Title: ABCC1 Multidrug resistance-associated protein 1 in Sus scrofa

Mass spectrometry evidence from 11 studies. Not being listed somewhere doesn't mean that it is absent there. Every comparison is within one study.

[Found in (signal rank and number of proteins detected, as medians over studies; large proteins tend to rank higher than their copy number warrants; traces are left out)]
anterior pituitary cells; rank 460 of 6400 (1 study)
granulosa cells; rank 900 of 3100 (1 study)
breast; rank 880 of 2200 (1 study)
stomach fundus; rank 980 of 2400 (1 study)
proximal colon; rank 1700 of 3500 (1 study)
heart left ventricle; rank 1700 of 3500 (1 study)
cecum; rank 2200 of 3500 (1 study)
left ventricle; rank 2900 of 5000 (1 study)
pancreas; rank 3500 of 6900 (1 study)
pancreatic ductal organoids; rank 4200 of 8300 (1 study)
right atrium; rank 3300 of 5200 (1 study)
right ventricle; rank 3300 of 5000 (1 study)
left atrium; rank 3400 of 5200 (1 study)
pituitary gland; rank 4200 of 6400 (1 study)
lung; rank 4300 of 6100 (1 study)

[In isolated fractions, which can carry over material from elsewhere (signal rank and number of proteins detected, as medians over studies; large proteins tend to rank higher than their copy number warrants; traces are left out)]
breast, decellularized extracellular matrix; rank 110 of 1300 (1 study)
gastric parietal cells, stimulation-associated vesicles; rank 470 of 2400 (1 study)
gastric parietal cells, tubulovesicles; rank 640 of 2400 (1 study)